Ectopic P granules protein 2 (epg-2), Caenorhabditis elegans

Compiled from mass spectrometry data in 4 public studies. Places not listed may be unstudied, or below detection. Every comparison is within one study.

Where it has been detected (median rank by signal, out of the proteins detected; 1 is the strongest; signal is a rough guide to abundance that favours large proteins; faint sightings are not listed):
- embryo [no. 1100 of 1900 (1 study)]

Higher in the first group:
- 15 °C vs 20 °C, both vehicle control (HCl), in whole adult wild-type Caenorhabditis elegans worms: 4.1-fold (n=4)

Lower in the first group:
- cisplatin (300 ug/ml, 6 h) vs untreated, in 1-day-old adult Caenorhabditis elegans wild-type worms: 3.7-fold (n=4)

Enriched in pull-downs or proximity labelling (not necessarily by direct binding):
- UV-crosslinked vs non-crosslinked oligo(dT) capture, vhl-1(ok161) mutant, in oligo(dT) pull-downs from young adult vhl-1(ok161) mutant Caenorhabditis elegans worms: 7-fold (n=2)